== Candida albicans Imidazole glycerol phosphate synthase hisHF (HIS7) ==

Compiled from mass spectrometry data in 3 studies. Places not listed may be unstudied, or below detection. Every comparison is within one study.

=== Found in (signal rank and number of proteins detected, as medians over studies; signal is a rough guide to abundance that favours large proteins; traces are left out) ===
cultured cells	no. 390 of 3800 (2 studies, 320 to 460)
bone marrow-derived macrophages (Mus musculus with Candida albicans)	no. 2200 of 9300 (1 study)

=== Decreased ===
Lee medium vs YNB minimal medium [Candida albicans SC5314 cells]: 1.9× (n=4)
Spider medium vs YNB minimal medium [Candida albicans SC5314 cells]: 2.8× (n=4)
gid5 deletion vs wild type [Candida albicans cells]: 1.6× (n=3)